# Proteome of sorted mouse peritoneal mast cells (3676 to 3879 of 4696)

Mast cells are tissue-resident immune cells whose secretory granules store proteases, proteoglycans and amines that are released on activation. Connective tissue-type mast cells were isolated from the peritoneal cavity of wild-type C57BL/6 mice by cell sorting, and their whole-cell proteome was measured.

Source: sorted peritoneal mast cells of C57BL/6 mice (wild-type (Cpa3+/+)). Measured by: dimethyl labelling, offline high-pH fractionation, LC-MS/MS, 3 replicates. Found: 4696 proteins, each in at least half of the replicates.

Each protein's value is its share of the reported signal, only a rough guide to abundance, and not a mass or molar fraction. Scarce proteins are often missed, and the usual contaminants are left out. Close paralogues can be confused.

3676. Vps33b, Vacuolar protein sorting-associated protein 33B [P59016]; 3.7 ppm
3677. Ate1, Arginyl-tRNA--protein transferase 1 [Q9Z2A5]; 3.7 ppm
3678. Lsm12, Protein LSM12 [Q9D0R8]; 3.7 ppm
3679. Pak1ip1, p21-activated protein kinase-interacting protein 1 [Q9DCE5]; 3.7 ppm
3680. Smc6, Structural maintenance of chromosomes protein 6 [Q924W5]; 3.7 ppm
3681. Vma22, Vacuolar ATPase assembly protein VMA22 [Q8VE99]; 3.7 ppm
3682. Ints7, Integrator complex subunit 7 [Q7TQK1]; 3.7 ppm
3683. Ckm, Creatine kinase M-type [P07310]; 3.7 ppm
3684. Malt1, Mucosa-associated lymphoid tissue lymphoma translocation protein 1 homolog [Q2TBA3]; 3.7 ppm
3685. Dcakd, Dephospho-CoA kinase domain-containing protein [Q8BHC4]; 3.7 ppm
3686. Lancl2, LanC-like protein 2 [Q9JJK2]; 3.7 ppm
3687. Syap1, Synapse-associated protein 1 [Q9D5V6]; 3.7 ppm
3688. Cd72, B-cell differentiation antigen CD72 [P21855]; 3.7 ppm
3689. Macroh2a2, Core histone macro-H2A.2 [Q8CCK0]; 3.7 ppm
3690. Bloc1s3, Biogenesis of lysosome-related organelles complex 1 subunit 3 [Q5U5M8]; 3.7 ppm
3691. Mrps26, Small ribosomal subunit protein mS26 [Q80ZS3]; 3.7 ppm
3692. Ppan, Suppressor of SWI4 1 homolog [Q91YU8]; 3.7 ppm
3693. Stau1, Double-stranded RNA-binding protein Staufen homolog 1 [Q9Z108]; 3.7 ppm
3694. Cfl2, Cofilin-2 [P45591]; 3.6 ppm
3695. A430005L14Rik, UPF0688 protein C1orf174 homolog [Q80WR5]; 3.6 ppm
3696. Rab2b, Ras-related protein Rab-2B [P59279]; 3.6 ppm
3697. Tor1b, Torsin-1B [Q9ER41]; 3.6 ppm
3698. Wdr74, WD repeat-containing protein 74 [Q8VCG3]; 3.6 ppm
3699. Tpk1, Thiamine pyrophosphokinase 1 [Q9R0M5]; 3.6 ppm
3700. Nop14, Nucleolar protein 14 [Q8R3N1]; 3.6 ppm
3701. Rab19, Ras-related protein Rab-19 [P35294]; 3.6 ppm
3702. Gbp5, Guanylate-binding protein 5 [Q8CFB4]; 3.6 ppm
3703. Irf2bpl, Probable E3 ubiquitin-protein ligase IRF2BPL [Q8K3X4]; 3.6 ppm
3704. Cd79b, B-cell antigen receptor complex-associated protein beta chain [P15530]; 3.6 ppm
3705. Gipc1, PDZ domain-containing protein GIPC1 [Q9Z0G0]; 3.6 ppm
3706. Psen1/Psen2, Presenilin-1 [P49769]; 3.6 ppm
3707. Hsbp1, Heat shock factor-binding protein 1 [Q9CQZ1]; 3.5 ppm
3708. Txnl4a, Thioredoxin-like protein 4A [P83877]; 3.5 ppm
3709. Cirbp, Cold-inducible RNA-binding protein [P60824]; 3.5 ppm
3710. Mrps2, Small ribosomal subunit protein uS2m [Q924T2]; 3.5 ppm
3711. Thoc3, THO complex subunit 3 [Q8VE80]; 3.5 ppm
3712. Grwd1, Glutamate-rich WD repeat-containing protein 1 [Q810D6]; 3.5 ppm
3713. Rnf2, E3 ubiquitin-protein ligase RING2 [Q9CQJ4]; 3.5 ppm
3714. Bola1, BolA-like protein 1 [Q9D8S9]; 3.5 ppm
3715. Enoph1, Enolase-phosphatase E1 [Q8BGB7]; 3.5 ppm
3716. Sirt7, NAD-dependent protein deacetylase sirtuin-7 [Q8BKJ9]; 3.5 ppm
3717. Mycbp2, E3 ubiquitin-protein ligase MYCBP2 [Q7TPH6]; 3.5 ppm
3718. Inpp1, Inositol polyphosphate 1-phosphatase [P49442]; 3.5 ppm
3719. Fam98c, Family with sequence similarity 98, member C [E9PYD1]; 3.5 ppm
3720. Adissp, Adipose-secreted signaling protein [Q9D1K7]; 3.5 ppm
3721. Tp53rkb, EKC/KEOPS complex subunit Tp53rkb [Q99PW4]; 3.5 ppm
3722. Crbn, Protein cereblon [Q8C7D2]; 3.5 ppm
3723. Adcy7, Adenylate cyclase type 7 [P51829]; 3.5 ppm
3724. Ceacam1, Cell adhesion molecule CEACAM1 [P31809]; 3.5 ppm
3725. Lrrc57, Leucine-rich repeat-containing protein 57 [Q9D1G5]; 3.5 ppm
3726. Ubp1, Upstream-binding protein 1 [Q811S7]; 3.4 ppm
3727. Rrm1, Ribonucleoside-diphosphate reductase large subunit [P07742]; 3.4 ppm
3728. Ids, Iduronate 2-sulfatase [Q08890]; 3.4 ppm
3729. Smpd4, Sphingomyelin phosphodiesterase 4 [Q6ZPR5]; 3.4 ppm
3730. Gcat, 2-amino-3-ketobutyrate coenzyme A ligase, mitochondrial [O88986]; 3.4 ppm
3731. Fhod1, FH1/FH2 domain-containing protein 1 [Q6P9Q4]; 3.4 ppm
3732. Fcgr3, Fc receptor, IgG, low affinity III [E9PUV2]; 3.4 ppm
3733. Tpx2, Targeting protein for Xklp2 [A2APB8]; 3.4 ppm
3734. Aldh1a2, Retinal dehydrogenase 2 [Q62148]; 3.4 ppm
3735. Mix23, Protein MIX23 [Q8R3Q6]; 3.4 ppm
3736. Atxn2, Ataxin-2 [O70305]; 3.4 ppm
3737. Psmg2, Proteasome assembly chaperone 2 [Q9EST4]; 3.4 ppm
3738. Mfap1, Microfibrillar-associated protein 1 [Q9CQU1]; 3.4 ppm
3739. Arl6ip6, ADP-ribosylation factor-like protein 6-interacting protein 6 [Q8BH07]; 3.4 ppm
3740. Cdk9, Cyclin-dependent kinase 9 [Q99J95]; 3.4 ppm
3741. Commd6, COMM domain-containing protein 6 [Q3V4B5]; 3.4 ppm
3742. Pank4, 4'-phosphopantetheine phosphatase [Q80YV4]; 3.4 ppm
3743. Heatr1, HEAT repeat-containing protein 1 [G3X9B1]; 3.4 ppm
3744. Cmah, Cytidine monophosphate-N-acetylneuraminic acid hydroxylase [Q61419]; 3.4 ppm
3745. Ddx56, Probable ATP-dependent RNA helicase DDX56 [Q9D0R4]; 3.4 ppm
3746. Adss1, Adenylosuccinate synthetase isozyme 1 [P28650]; 3.4 ppm
3747. Parp9, Protein mono-ADP-ribosyltransferase PARP9 [Q8CAS9]; 3.4 ppm
3748. Ramac, RNA guanine-N7 methyltransferase activating subunit [Q9CQY2]; 3.4 ppm
3749. Ifih1, Interferon-induced helicase C domain-containing protein 1 [Q8R5F7]; 3.4 ppm
3750. Arsb, Arylsulfatase B [P50429]; 3.4 ppm
3751. Slc4a1ap, Solute carrier family 4 (anion exchanger), member 1, adaptor protein [E9PX68]; 3.4 ppm
3752. Phf8, Histone lysine demethylase PHF8 [Q80TJ7]; 3.4 ppm
3753. Top3b, DNA topoisomerase 3-beta-1 [Q9Z321]; 3.4 ppm
3754. Cc2d1a, Coiled-coil and C2 domain-containing protein 1A [Q8K1A6]; 3.4 ppm
3755. Actn2, Alpha-actinin-2 [Q9JI91]; 3.3 ppm
3756. Gtf2e1, General transcription factor IIE subunit 1 [Q9D0D5]; 3.3 ppm
3757. Ahsg, Alpha-2-HS-glycoprotein [P29699]; 3.3 ppm
3758. Rrp1, Ribosomal RNA processing protein 1 homolog A [P56183]; 3.3 ppm
3759. Gfer, FAD-linked sulfhydryl oxidase ALR [P56213]; 3.3 ppm
3760. Terf2ip, Telomeric repeat-binding factor 2-interacting protein 1 [Q91VL8]; 3.3 ppm
3761. Spin1, Spindlin-1 [Q61142]; 3.3 ppm
3762. Mrps18b, Small ribosomal subunit protein mS40 [Q99N84]; 3.3 ppm
3763. Fcrla, Fc receptor-like A [Q920A9]; 3.3 ppm
3764. Rpl7l1, Large ribosomal subunit protein uL30-like 1 [Q9D8M4]; 3.3 ppm
3765. Xrn1, 5'-3' exoribonuclease 1 [P97789]; 3.3 ppm
3766. Thtpa, Thiamine-triphosphatase [Q8JZL3]; 3.3 ppm
3767. Ptk2, Focal adhesion kinase 1 [P34152]; 3.3 ppm
3768. Dock5, Dedicator of cytokinesis protein 5 [B2RY04]; 3.3 ppm
3769. Arl3, ADP-ribosylation factor-like protein 3 [Q9WUL7]; 3.3 ppm
3770. Palm, Paralemmin-1 [Q9Z0P4]; 3.3 ppm
3771. Setd1a, Histone-lysine N-methyltransferase SETD1A [E9PYH6]; 3.3 ppm
3772. Efl1, Elongation factor-like GTPase 1 [Q8C0D5]; 3.3 ppm
3773. Epsti1, Epithelial-stromal interaction protein 1 [Q8VDI1]; 3.3 ppm
3774. Cog1, Conserved oligomeric Golgi complex subunit 1 [Q9Z160]; 3.3 ppm
3775. Cdk4, Cyclin-dependent kinase 4 [P30285]; 3.3 ppm
3776. Pcid2, PCI domain-containing protein 2 [Q8BFV2]; 3.3 ppm
3777. Utp23, rRNA-processing protein UTP23 homolog [Q9CX11]; 3.3 ppm
3778. Septin8, Septin-8 [Q8CHH9]; 3.3 ppm
3779. Bmp2k, BMP-2-inducible protein kinase [Q91Z96]; 3.2 ppm
3780. Ube2q1/Ube2q2, Ubiquitin-conjugating enzyme E2 Q1 [Q7TSS2]; 3.2 ppm
3781. Ube4a, Ubiquitin conjugation factor E4 A [E9Q735]; 3.2 ppm
3782. Ndc1, Nucleoporin NDC1 [Q8VCB1]; 3.2 ppm
3783. Sap130, Histone deacetylase complex subunit SAP130 [Q8BIH0]; 3.2 ppm
3784. Sort1, Sortilin [Q6PHU5]; 3.2 ppm
3785. Lrch1, Leucine-rich repeat and calponin homology domain-containing protein 1 [P62046]; 3.2 ppm
3786. Arhgef10l, Rho guanine nucleotide exchange factor 10-like protein [A2AWP8]; 3.2 ppm
3787. Mrpl1, Large ribosomal subunit protein uL1m [Q99N96]; 3.2 ppm
3788. Snx15, Sorting nexin-15 [Q91WE1]; 3.2 ppm
3789. Lyz1, Lysozyme C-1 [P17897]; 3.2 ppm
3790. Mrps10, Small ribosomal subunit protein uS10m [Q80ZK0]; 3.2 ppm
3791. Atp2c1, Calcium-transporting ATPase type 2C member 1 [Q80XR2]; 3.2 ppm
3792. Usf1, Upstream stimulatory factor 1 [Q61069]; 3.2 ppm
3793. Ankrd17, Ankyrin repeat domain-containing protein 17 [Q99NH0]; 3.2 ppm
3794. Smg8, Nonsense-mediated mRNA decay factor SMG8 [Q8VE18]; 3.2 ppm
3795. Luc7l, Putative RNA-binding protein Luc7-like 1 [Q9CYI4]; 3.2 ppm
3796. Atp6ap1, V-type proton ATPase subunit S1 [Q9R1Q9]; 3.2 ppm
3797. Nt5c3b, 7-methylguanosine phosphate-specific 5'-nucleotidase [Q3UFY7]; 3.2 ppm
3798. Col4a2, Collagen alpha-2(IV) chain [P08122]; 3.2 ppm
3799. Nubp2, Cytosolic Fe-S cluster assembly factor NUBP2 [Q9R061]; 3.2 ppm
3800. Adam9, Disintegrin and metalloproteinase domain-containing protein 9 [Q61072]; 3.2 ppm
3801. Chd8, Chromodomain-helicase-DNA-binding protein 8 [Q09XV5]; 3.2 ppm
3802. Ep300, Histone acetyltransferase p300 [B2RWS6]; 3.2 ppm
3803. Bicd2, Protein bicaudal D homolog 2 [Q921C5]; 3.2 ppm
3804. Sparc, SPARC [P07214]; 3.1 ppm
3805. Sec11c, Signal peptidase complex catalytic subunit SEC11C [Q9D8V7]; 3.1 ppm
3806. Fam162a, Protein FAM162A [Q9D6U8]; 3.1 ppm
3807. Xpot, Exportin-T [Q9CRT8]; 3.1 ppm
3808. Hspg2, Basement membrane-specific heparan sulfate proteoglycan core protein [Q05793]; 3.1 ppm
3809. Exosc1, Exosome complex component CSL4 [Q9DAA6]; 3.1 ppm
3810. Gsk3b, Glycogen synthase kinase-3 beta [Q9WV60]; 3.1 ppm
3811. Mrpl40, Large ribosomal subunit protein mL40 [Q9Z2Q5]; 3.1 ppm
3812. Ero1b, ERO1-like protein beta [Q8R2E9]; 3.1 ppm
3813. Nup188, Nucleoporin NUP188 [Q6ZQH8]; 3.1 ppm
3814. Sugp1, SURP and G-patch domain-containing protein 1 [Q8CH02]; 3.1 ppm
3815. Spart, Spartin [Q8R1X6]; 3.1 ppm
3816. Grk5, G protein-coupled receptor kinase 5 [Q8VEB1]; 3.1 ppm
3817. Get4, Golgi to ER traffic protein 4 homolog [Q9D1H7]; 3.1 ppm
3818. Galnt2, Polypeptide N-acetylgalactosaminyltransferase 2 [Q6PB93]; 3.1 ppm
3819. Irgm2, Immunity-related GTPase family M protein 2 [A0A140LIF8]; 3.1 ppm
3820. Atxn3, Ataxin-3 [Q9CVD2]; 3.1 ppm
3821. Dhx16, Pre-mRNA-splicing factor ATP-dependent RNA helicase DHX16 [G3X8X0]; 3.1 ppm
3822. Ube2j2, Ubiquitin-conjugating enzyme E2 J2 [Q6P073]; 3.1 ppm
3823. Aaas, Aladin [P58742]; 3.1 ppm
3824. Lbh, Protein LBH [Q9CX60]; 3.1 ppm
3825. Mgl2, Macrophage galactose N-acetyl-galactosamine specific lectin 2 [Q8JZN1]; 3.1 ppm
3826. Coq8a, Atypical kinase COQ8A, mitochondrial [Q60936]; 3.1 ppm
3827. Mettl16, RNA N(6)-adenosine-methyltransferase METTL16 [Q9CQG2]; 3.1 ppm
3828. Alcam, CD166 antigen [Q61490]; 3.1 ppm
3829. Galm, Galactose mutarotase [Q8K157]; 3.1 ppm
3830. P01881, Ig delta chain C region secreted form; 3 ppm
3831. Pum2, Pumilio homolog 2 [Q80U58]; 3 ppm
3832. Pstpip1, Proline-serine-threonine phosphatase-interacting protein 1 [P97814]; 3 ppm
3833. Ccdc86, Coiled-coil domain-containing protein 86 [Q9JJ89]; 3 ppm
3834. Thoc7, THO complex subunit 7 homolog [Q7TMY4]; 3 ppm
3835. Las1l, Ribosomal biogenesis protein LAS1L [A2BE28]; 3 ppm
3836. Cd40, Tumor necrosis factor receptor superfamily member 5 [P27512]; 3 ppm
3837. Tmem87a, Transmembrane protein 87A [Q8BXN9]; 3 ppm
3838. Cox17, Cytochrome c oxidase copper chaperone [P56394]; 3 ppm
3839. Mcmbp, Mini-chromosome maintenance complex-binding protein [Q8R3C0]; 3 ppm
3840. Rfc3, Replication factor C subunit 3 [Q8R323]; 3 ppm
3841. Paxbp1, PAX3- and PAX7-binding protein 1 [P58501]; 3 ppm
3842. Nsd3, Histone-lysine N-methyltransferase NSD3 [Q6P2L6]; 3 ppm
3843. Fbxo28, F-box only protein 28 [Q8BIG4]; 3 ppm
3844. Gdap2, Ganglioside-induced differentiation-associated protein 2 [Q9DBL2]; 3 ppm
3845. Sharpin, Sharpin [Q91WA6]; 3 ppm
3846. Zranb2, Zinc finger Ran-binding domain-containing protein 2 [Q9R020]; 3 ppm
3847. Trappc10, Trafficking protein particle complex subunit 10 [Q3TLI0]; 3 ppm
3848. Bckdk, Branched-chain alpha-ketoacid dehydrogenase kinase [O55028]; 3 ppm
3849. Psme3ip1, PSME3-interacting protein [Q91WE2]; 3 ppm
3850. Ear2, Eosinophil cationic protein 2 [P97425]; 3 ppm
3851. Ciao3, Cytosolic iron-sulfur assembly component 3 [Q7TMW6]; 2.9 ppm
3852. Mybpc2, Myosin-binding protein C, fast-type [Q5XKE0]; 2.9 ppm
3853. Borcs6, BLOC-1-related complex subunit 6 [Q9D6W8]; 2.9 ppm
3854. F10, Coagulation factor X [O88947]; 2.9 ppm
3855. Stam, Signal transducing adapter molecule 1 [P70297]; 2.9 ppm
3856. D8Ertd738e, Leydig cell tumor 10 kDa protein homolog [Q8R1F0]; 2.9 ppm
3857. Poldip2, Polymerase delta-interacting protein 2 [Q91VA6]; 2.9 ppm
3858. Shc1, SHC-transforming protein 1 [P98083]; 2.9 ppm
3859. Pros1, Vitamin K-dependent protein S [Q08761]; 2.9 ppm
3860. 2310022A10Rik, Uncharacterized protein C19orf47 homolog [Q8R3Y5]; 2.9 ppm
3861. Rad1, Cell cycle checkpoint protein RAD1 [Q9QWZ1]; 2.9 ppm
3862. Ntaq1, Protein N-terminal glutamine amidohydrolase [Q80WB5]; 2.9 ppm
3863. Plcd1, 1-phosphatidylinositol 4,5-bisphosphate phosphodiesterase delta-1 [Q8R3B1]; 2.9 ppm
3864. Mocs1, Molybdenum cofactor biosynthesis protein 1 [Q5RKZ7]; 2.9 ppm
3865. Rcl1, RNA 3'-terminal phosphate cyclase-like protein [Q9JJT0]; 2.9 ppm
3866. Tes, Testin [P47226]; 2.9 ppm
3867. Abcb10, ATP-binding cassette sub-family B member 10, mitochondrial [Q9JI39]; 2.9 ppm
3868. Osbpl7, Oxysterol-binding protein [A2A716]; 2.9 ppm
3869. Dnaja4, DnaJ homolog subfamily A member 4 [Q9JMC3]; 2.9 ppm
3870. Tapbpl, Tapasin-related protein [Q8VD31]; 2.9 ppm
3871. Slc25a45, Solute carrier family 25 member 45 [Q8CFJ7]; 2.9 ppm
3872. Mrpl44, Large ribosomal subunit protein mL44 [Q9CY73]; 2.9 ppm
3873. Tex10, Testis-expressed protein 10 [Q3URQ0]; 2.9 ppm
3874. Dnajc19, Mitochondrial import inner membrane translocase subunit TIM14 [Q9CQV7]; 2.9 ppm
3875. Atpaf1, ATP synthase mitochondrial F1 complex assembly factor 1 [Q811I0]; 2.9 ppm
3876. Dapk1, Death-associated protein kinase 1 [Q80YE7]; 2.9 ppm
3877. Snrnp27, U4/U6.U5 small nuclear ribonucleoprotein 27 kDa protein [Q8K194]; 2.9 ppm
3878. Hs1bp3, HCLS1-binding protein 3 [Q3TC93]; 2.8 ppm
3879. Selplg, P-selectin glycoprotein ligand 1 [Q62170]; 2.8 ppm